Drosophila melanogaster wat (Fatty acyl-CoA reductase wat)

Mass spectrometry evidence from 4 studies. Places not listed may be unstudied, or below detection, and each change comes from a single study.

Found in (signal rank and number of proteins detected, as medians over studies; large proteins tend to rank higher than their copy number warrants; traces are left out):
* head | rank 2900 of 5800 (2 studies, 2800 to 3000)
* prepupa | rank 3200 of 6900 (1 study)

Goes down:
* POLγ exonuclease-deficient mtDNA mutator vs tamas wild-type control — whole third instar Drosophila melanogaster larvae — 1.5-fold (n=4)